Title: LOC100802675 PPDK_N domain-containing protein, Glycine max [I1KXC2]

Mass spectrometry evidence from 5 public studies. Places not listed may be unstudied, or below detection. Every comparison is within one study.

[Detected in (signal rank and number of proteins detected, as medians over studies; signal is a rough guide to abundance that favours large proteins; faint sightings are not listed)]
- leaf	no. 550 of 4500 (2 studies, 370 to 720)
- root	no. 600 of 5500 (1 study)
- alternative protein food	no. 1200 of 4300 (1 study)
- seed	no. 1300 of 3500 (1 study)